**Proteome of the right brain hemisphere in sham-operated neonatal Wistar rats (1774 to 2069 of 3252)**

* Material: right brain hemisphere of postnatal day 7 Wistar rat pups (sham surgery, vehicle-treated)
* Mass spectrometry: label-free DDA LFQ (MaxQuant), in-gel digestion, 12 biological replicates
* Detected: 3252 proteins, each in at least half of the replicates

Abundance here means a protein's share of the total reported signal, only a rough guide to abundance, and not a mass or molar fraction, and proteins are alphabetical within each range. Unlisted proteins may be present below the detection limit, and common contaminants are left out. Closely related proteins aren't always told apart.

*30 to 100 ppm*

| Gene or accession | Description |
| --- | --- |
| Abcd3 | ATP-binding cassette sub-family D member 3 |
| Abcf1 | ATP-binding cassette sub-family F member 1 |
| Actl6b | Actin-like protein 6B |
| Acy1a | Aminoacylase-1A |
| Adrm1 | Proteasomal ubiquitin receptor ADRM1 |
| Afap1 | Actin filament-associated protein 1 |
| Agpat4 | 1-acyl-sn-glycerol-3-phosphate acyltransferase delta |
| Agt | Angiotensinogen |
| Aip | AH receptor-interacting protein |
| Akt1 | RAC-alpha serine/threonine-protein kinase |
| Anp32e | Acidic leucine-rich nuclear phosphoprotein 32 family member E |
| Anxa1 | Annexin A1 |
| Arfgap2 | ADP-ribosylation factor GTPase-activating protein 2 |
| Arl1 | ADP-ribosylation factor-like protein 1 |
| Armc10 | Armadillo repeat-containing protein 10 |
| Arpc5l | Actin-related protein 2/3 complex subunit 5-like protein |
| Arsb | Arylsulfatase B |
| Atcay | Caytaxin |
| Atp5me | ATP synthase F(0) complex subunit e, mitochondrial |
| Auh | Methylglutaconyl-CoA hydratase, mitochondrial |
| Bag5 | BAG family molecular chaperone regulator 5 |
| Btbd8 | BTB/POZ domain-containing protein 8 |
| Cacng8 | Voltage-dependent calcium channel gamma-8 subunit |
| Camsap1 | Calmodulin-regulated spectrin-associated protein 1 |
| Cd9 | CD9 antigen |
| Cdc5l | Cell division cycle 5-like protein |
| Celf1 | CUGBP Elav-like family member 1 |
| Chordc1 | Cysteine and histidine-rich domain-containing protein 1 |
| Ciapin1 | Anamorsin |
| Cirbp | Cold-inducible RNA-binding protein |
| Cisd1 | CDGSH iron-sulfur domain-containing protein 1 |
| Clstn1 | Calsyntenin-1 |
| Clstn3 | Calsyntenin-3 |
| Cnbp | CCHC-type zinc finger nucleic acid binding protein |
| Cops8 | COP9 signalosome complex subunit 8 |
| Cox5a | Cytochrome c oxidase subunit 5A, mitochondrial |
| Cpne1 | Copine-1 |
| Cpne7 | Copine-7 |
| Cpt2 | Carnitine O-palmitoyltransferase 2, mitochondrial |
| Cr1l | Complement component receptor 1-like protein |
| Crat | Carnitine O-acetyltransferase |
| Dab2ip | Disabled homolog 2-interacting protein |
| Dcps | m7GpppX diphosphatase |
| Decr1 | 2,4-dienoyl-CoA reductase [(3E)-enoyl-CoA-producing], mitochondrial |
| Eif2b5 | Translation initiation factor eIF2B subunit epsilon |
| Eloc | Elongin-C |
| Enoph1 | Enolase-phosphatase E1 |
| Ephx2 | Bifunctional epoxide hydrolase 2 |
| Eps8 | Epidermal growth factor receptor kinase substrate 8 |
| Ermp1 | Endoplasmic reticulum metallopeptidase 1 |
| Fabp3 | Fatty acid-binding protein, heart |
| Fads2 | Acyl-CoA 6-desaturase |
| Fahd2a | Oxaloacetate tautomerase Fahd2a, mitochondrial |
| Fdft1 | Squalene synthase |
| Fdxr | NADPH:adrenodoxin oxidoreductase, mitochondrial |
| Fgb | Fibrinogen beta chain |
| Fgg | Fibrinogen gamma chain |
| Fnta | Protein farnesyltransferase/geranylgeranyltransferase type-1 subunit alpha |
| G6pc3 | Glucose-6-phosphatase 3 |
| Gabra1 | Gamma-aminobutyric acid receptor subunit alpha-1 |
| Gde1 | Glycerophosphodiester phosphodiesterase 1 |
| Gdpd1 | Lysophospholipase D GDPD1 |
| Gfpt1 | Glutamine--fructose-6-phosphate aminotransferase [isomerizing] 1 |
| Gria1 | Glutamate receptor 1 |
| Gria3 | Glutamate receptor 3 |
| Grin1 | Glutamate receptor ionotropic, NMDA 1 |
| Grpel1 | GrpE protein homolog 1, mitochondrial |
| Gucy1a2 | Guanylate cyclase soluble subunit alpha-2 |
| Hagh | Hydroxyacylglutathione hydrolase, mitochondrial |
| Hexa | Beta-hexosaminidase subunit alpha |
| Hexb | Beta-hexosaminidase subunit beta |
| Hibadh | 3-hydroxyisobutyrate dehydrogenase, mitochondrial |
| Hmgcs2 | Hydroxymethylglutaryl-CoA synthase, mitochondrial |
| Ist1 | IST1 homolog |
| Kcnab2 | Voltage-gated potassium channel subunit beta-2 |
| Kifbp | KIF-binding protein |
| Lman1 | Protein ERGIC-53 |
| Magee1 | Melanoma-associated antigen E1 |
| Map2k2 | Dual specificity mitogen-activated protein kinase kinase 2 |
| Mark3 | MAP/microtubule affinity-regulating kinase 3 |
| Mat2b | Methionine adenosyltransferase 2 subunit beta |
| Mecp2 | Methyl-CpG-binding protein 2 |
| Mgll | Monoglyceride lipase |
| Mogs | Mannosyl-oligosaccharide glucosidase |
| Mt-nd2 | NADH-ubiquinone oxidoreductase chain 2 |
| Ndufv2 | NADH dehydrogenase [ubiquinone] flavoprotein 2, mitochondrial |
| Necab1 | N-terminal EF-hand calcium-binding protein 1 |
| Niban2 | Protein Niban 2 |
| Nlgn2 | Neuroligin-2 |
| Nop58 | Nucleolar protein 58 |
| NP_001005541.1 | vacuolar protein sorting-associated protein 16 homolog |
| NP_001005761.1 | myotubularin-related protein 9 |
| NP_001011989.1 | N-acetylglucosamine-6-sulfatase precursor |
| NP_001012150.1 | protein enabled homolog |
| NP_001013062.1 | quinone oxidoreductase-like protein 1 |
| NP_001013452.1 | ras-related protein R-Ras2 |
| NP_001019927.1 | YTH domain-containing family protein 1 |
| NP_001025070.1 | disintegrin and metalloproteinase domain-containing protein 23 |
| NP_001025071.1 | 39S ribosomal protein L12, mitochondrial |
| NP_001029322.1 | signal recognition particle receptor subunit alpha |
| NP_001030083.1 | ubiquitin domain-containing protein UBFD1 |
| NP_001030169.1 | nuclear receptor-binding protein |
| NP_001032415.1 | NADH dehydrogenase [ubiquinone] 1 beta subcomplex subunit 4 |
| NP_001034695.1 | GDP-mannose 4,6 dehydratase |
| NP_001037695.1 | ceramide synthase 1 |
| NP_001094117.1 | fragile X mental retardation syndrome-related protein 2 |
| NP_001094139.1 | stromal membrane-associated protein 2 |
| NP_001094141.1 | atlastin-2 |
| NP_001099570.1 | cytosolic carboxypeptidase 1 |
| NP_001099704.1 | persulfide dioxygenase ETHE1, mitochondrial |
| NP_001099944.1 | protein transport protein Sec24B |
| NP_001099969.1 | vacuolar protein sorting-associated protein 18 homolog |
| NP_001100527.1 | DDB1- and CUL4-associated factor 7 |
| NP_001100547.2 | ketosamine-3-kinase |
| NP_001101317.1 | golgin subfamily A member 3 |
| NP_001101487.1 | UMP-CMP kinase 2, mitochondrial |
| NP_001101587.1 | coatomer subunit zeta-1 |
| NP_001101726.2 | inositol polyphosphate 5-phosphatase OCRL |
| NP_001101872.1 | ATP-dependent (S)-NAD(P)H-hydrate dehydratase |
| NP_001102129.1 | dynactin subunit 3 |
| NP_001102150.1 | poly(ADP-ribose) glycohydrolase ARH3 |
| NP_001102222.1 | SWI/SNF-related matrix-associated actin-dependent regulator of chromatin subfamily D member 1 |
| NP_001102483.1 | PRA1 family protein 2 |
| NP_001108496.1 | vesicular integral-membrane protein VIP36 precursor |
| NP_001120766.1 | NADH dehydrogenase [ubiquinone] 1 beta subcomplex subunit 9 |
| NP_001121025.1 | cytochrome b-c1 complex subunit 7 |
| NP_001121111.1 | glucosylceramidase precursor |
| NP_001127882.1 | transmembrane protein 132E precursor |
| NP_001128221.1 | dolichyl-diphosphooligosaccharide--protein glycosyltransferase subunit STT3A |
| NP_001128710.1 | twinfilin-2 |
| NP_001129343.1 | inorganic pyrophosphatase 2, mitochondrial |
| NP_001164072.1 | signal recognition particle subunit SRP72 |
| NP_001166810.1 | SH3 domain-binding glutamic acid-rich-like protein |
| NP_001166812.1 | high mobility group protein B3 |
| NP_001166981.2 | adenosylhomocysteinase 3 |
| NP_001166999.1 | trafficking protein particle complex subunit 10 |
| NP_001178483.1 | purine-rich element-binding protein gamma |
| NP_001178678.1 | deafness, autosomal dominant 5 |
| NP_001178899.1 | thrombospondin type-1 domain-containing protein 7A precursor |
| NP_001258098.1 | extended synaptotagmin-2 |
| NP_001258109.1 | protein ABHD11 |
| NP_001292924.1 | paralemmin-2 |
| NP_036895.2 | receptor-type tyrosine-protein phosphatase alpha precursor |
| NP_071789.2 | scaffold attachment factor B1 |
| NP_075250.2 | vacuolar protein sorting-associated protein 33A |
| NP_445792.2 | opioid growth factor receptor |
| NP_599195.1 | transcription activator BRG1 |
| NP_604456.2 | calpain-5 |
| NP_758827.1 | ELAV-like protein 3 |
| NP_775166.1 | abl interactor 2 |
| NP_808794.2 | protein sel-1 homolog 1 precursor |
| NP_908938.1 | serine/threonine-protein kinase 25 |
| NP_942032.1 | ADP-ribosylation factor-like protein 6-interacting protein 1 |
| NP_942058.1 | neutral amino acid transporter A |
| Nrp2 | Neuropilin-2 |
| Nsdhl | Sterol-4-alpha-carboxylate 3-dehydrogenase, decarboxylating |
| Nt5c2 | Cytosolic purine 5'-nucleotidase |
| Nt5c3b | 7-methylguanosine phosphate-specific 5'-nucleotidase |
| Nudt9 | ADP-ribose pyrophosphatase, mitochondrial |
| Nup155 | Nuclear pore complex protein Nup155 |
| Osgep | tRNA N6-adenosine threonylcarbamoyltransferase |
| Padi2 | Protein-arginine deiminase type-2 |
| Parp1 | Poly [ADP-ribose] polymerase 1 |
| Pdap1 | 28 kDa heat- and acid-stable phosphoprotein |
| Pfkfb2 | 6-phosphofructo-2-kinase/fructose-2,6-bisphosphatase 2 |
| Phactr1 | Phosphatase and actin regulator 1 |
| Ppm1h | Protein phosphatase 1H |
| Ppp1cc | Serine/threonine-protein phosphatase PP1-gamma catalytic subunit |
| Ppp1r9b | Neurabin-2 |
| Ppt1 | Palmitoyl-protein thioesterase 1 |
| Prps2 | Ribose-phosphate pyrophosphokinase 2 |
| Psmd9 | 26S proteasome non-ATPase regulatory subunit 9 |
| Ptgfrn | Prostaglandin F2 receptor negative regulator |
| Ptprn2 | Receptor-type tyrosine-protein phosphatase N2 |
| Pycr2 | Pyrroline-5-carboxylate reductase 2 |
| Rab21 | Ras-related protein Rab-21 |
| Rab3b | Ras-related protein Rab-3B |
| Rapgef2 | Rap guanine nucleotide exchange factor 2 |
| Rasgrf2 | Ras-specific guanine nucleotide-releasing factor 2 |
| Rhot1 | Mitochondrial Rho GTPase |
| Ric8a | Chaperone Ric-8A |
| Rims1 | Regulating synaptic membrane exocytosis protein 1 |
| Rogdi | Protein rogdi homolog |
| Rpl29 | Large ribosomal subunit protein eL29 |
| Rpl38 | Large ribosomal subunit protein eL38 |
| Rps24 | Small ribosomal subunit protein eS24 |
| Rps27 | Small ribosomal subunit protein eS27 |
| Ryr2 | Ryanodine receptor 2 |
| Samm50 | Sorting and assembly machinery component 50 homolog |
| Sarnp | SAP domain-containing ribonucleoprotein |
| Scg2 | Secretogranin-2 |
| Sdc3 | Syndecan-3 |
| Sh3kbp1 | SH3 domain-containing kinase-binding protein 1 |
| Slc24a2 | Sodium/potassium/calcium exchanger 2 |
| Slc25a1 | Tricarboxylate transport protein, mitochondrial |
| Slc4a1 | Band 3 anion transport protein |
| Slc7a5 | Large neutral amino acids transporter small subunit 1 |
| Smc1a | Structural maintenance of chromosomes protein 1A |
| Snrpb/Snrpn | Small nuclear ribonucleoprotein-associated protein B |
| Snx1 | Sorting nexin-1 |
| Snx5 | Sorting nexin-5 |
| Spon1 | Spondin-1 |
| Stat3 | Signal transducer and activator of transcription 3 |
| Stk24 | Serine/threonine-protein kinase 24 |
| Strn3 | Striatin-3 |
| Sv2b | Synaptic vesicle glycoprotein 2B |
| Syt2 | Synaptotagmin-2 |
| Taok2 | Serine/threonine-protein kinase TAO2 |
| Tbce | Tubulin-specific chaperone E |
| Thrap3 | Thyroid hormone receptor-associated protein 3 |
| Timm44 | Mitochondrial import inner membrane translocase subunit TIM44 |
| Tiprl | TIP41-like protein |
| Tmed7 | Transmembrane emp24 domain-containing protein 7 |
| Tmed9 | Transmembrane emp24 domain-containing protein 9 |
| Tpm4 | Tropomyosin alpha-4 chain |
| Ufc1 | Ubiquitin-fold modifier-conjugating enzyme 1 |
| Ufl1 | E3 UFM1-protein ligase 1 |
| Vps33b | Vacuolar protein sorting-associated protein 33B |
| Wbp2 | WW domain-binding protein 2 |
| XP_001067239.4 | methylmalonyl-CoA mutase, mitochondrial isoform X1 |
| XP_003752064.1 | diphosphoinositol polyphosphate phosphohydrolase 3-beta |
| XP_006232450.1 | eukaryotic translation initiation factor 2A isoform X1 |
| XP_006235758.1 | syntaxin-16 isoform X4 |
| XP_006238493.1 | dedicator of cytokinesis protein 7 isoform X8 |
| XP_006240610.1 | cholesterol 24-hydroxylase isoform X1 |
| XP_006243317.1 | dipeptidyl peptidase 8 isoform X2 |
| XP_006244150.2 | nuclease EXOG, mitochondrial isoform X1 |
| XP_006245846.1 | nmrA-like family domain-containing protein 1 isoform X1 |
| XP_006247338.1 | bifunctional coenzyme A synthase isoform X1 |
| XP_006247374.1 | dnaJ homolog subfamily C member 7 isoform X2 |
| XP_006249564.1 | squamous cell carcinoma antigen recognized by T-cells 3 isoform X3 |
| XP_006250971.1 | mast/stem cell growth factor receptor Kit isoform X1 |
| XP_006251058.1 | phosphoglucomutase-2 isoform X1 |
| XP_006252382.1 | plastin-2 isoform X1 |
| XP_006252443.1 | protocadherin-17 isoform X4 |
| XP_006252543.1 | dedicator of cytokinesis protein 9 isoform X1 |
| XP_006253257.1 | myotubularin-related protein 7 isoform X2 |
| XP_006253455.1 | kelch repeat and BTB domain-containing protein 11 isoform X1 |
| XP_006254248.1 | presequence protease, mitochondrial isoform X1 |
| XP_006254328.1 | selenide, water dikinase 1 isoform X1 |
| XP_006255805.1 | uncharacterized protein KIAA0513 homolog isoform X2 |
| XP_006256526.1 | cell division cycle and apoptosis regulator protein 1 isoform X3 |
| XP_008759963.1 | NADH dehydrogenase [ubiquinone] 1 alpha subcomplex subunit 8 isoform X1 |
| XP_008759999.1 | spermatid perinuclear RNA-binding protein isoform X2 |
| XP_008762291.1 | E3 ubiquitin-protein ligase HECTD3 isoform X1 |
| XP_008765911.2 | clathrin interactor 1 isoform X1 |
| XP_008766758.1 | roundabout homolog 1 isoform X12 |
| XP_017448334.1 | acylglycerol kinase, mitochondrial isoform X1 |
| XP_017450015.1 | phosphofurin acidic cluster sorting protein 2 isoform X6 |
| XP_017451513.1 | RING finger protein 214 isoform X4 |
| XP_017452696.1 | RNA binding protein fox-1 homolog 1 isoform X8 |
| XP_017452893.1 | disintegrin and metalloproteinase domain-containing protein 11 isoform X5 |
| XP_017455499.1 | annexin A11 isoform X1 |
| XP_038934399.1 | focal adhesion kinase 1 isoform X1 |
| XP_038934610.1 | mitochondrial 10-formyltetrahydrofolate dehydrogenase isoform X1 |
| XP_038934903.1 | ribosomal protein S6 kinase alpha-2 isoform X1 |
| XP_038935048.1 | oxysterol-binding protein-related protein 8 isoform X2 |
| XP_038935070.1 | protein MON2 homolog isoform X4 |
| XP_038935277.1 | serine/threonine-protein phosphatase 6 regulatory subunit 3 isoform X11 |
| XP_038938232.1 | hepatocyte cell adhesion molecule |
| XP_038938488.1 | U2 snRNP-associated SURP motif-containing protein isoform X5 |
| XP_038939107.1 | inactive tyrosine-protein kinase 7 isoform X1 |
| XP_038939520.1 | inositol polyphosphate 1-phosphatase isoform X1 |
| XP_038939666.1 | arf-GAP with GTPase, ANK repeat and PH domain-containing protein 1 isoform X2 |
| XP_038939844.1 | COP9 signalosome complex subunit 7b isoform X2 |
| XP_038941617.1 | regulatory-associated protein of mTOR isoform X1 |
| XP_038948113.1 | protocadherin-7 isoform X6 |
| XP_038949432.1 | importin subunit alpha-4 isoform X2 |
| XP_038949590.1 | propionyl-CoA carboxylase alpha chain, mitochondrial isoform X1 |
| XP_038950158.1 | ERC protein 2 isoform X3 |
| XP_038951403.1 | GTP-binding protein Di-Ras2 isoform X1 |
| XP_038951581.1 | semaphorin-4D isoform X7 |
| XP_038951592.1 | serine/threonine-protein kinase WNK2 isoform X10 |
| XP_038951705.1 | calcium/calmodulin-dependent protein kinase type 1D isoform X1 |
| XP_038953867.1 | copine-2 isoform X1 |
| XP_038955099.1 | breakpoint cluster region protein isoform X1 |
| XP_038955827.1 | sorting nexin-12 isoform X5 |
| XP_038958649.1 | 60S ribosomal protein L34 isoform X1 |
| XP_038959384.1 | ras GTPase-activating-like protein IQGAP2 isoform X1 |
| XP_038961395.1 | bcl-2-associated transcription factor 1 isoform X2 |
| XP_038962625.1 | charged multivesicular body protein 4b |
| XP_038963222.1 | bisphosphoglycerate mutase isoform X1 |
| XP_038963234.1 | chromobox protein homolog 3 isoform X2 |
| XP_038963700.1 | inosine-5-monophosphate dehydrogenase 1 isoform X2 |
| XP_038964101.1 | membrane-associated guanylate kinase, WW and PDZ domain-containing protein 1 isoform X1 |
| XP_038964457.1 | peptidyl-prolyl cis-trans isomerase FKBP2 isoform X1 |
| XP_038964472.1 | ubiquitin-protein ligase E3C isoform X1 |
| XP_038966236.1 | actin-binding LIM protein 1 isoform X30 |
| XP_038966636.1 | peroxisomal membrane protein PEX14 isoform X1 |
| XP_038966734.1 | constitutive coactivator of peroxisome proliferator-activated receptor gamma isoform X1 |
| XP_038967003.1 | protein PRRC2C-like |
| XP_038967125.1 | paraneoplastic antigen-like protein 8B isoform X1 |
| XP_038967432.1 | protein zyg-11 homolog B |
| XP_038967498.1 | transcription elongation factor SPT5 isoform X3 |
| XP_038968717.1 | regulator of G-protein signaling 6 isoform X6 |
| XP_216543.6 | PITH domain-containing protein 1 |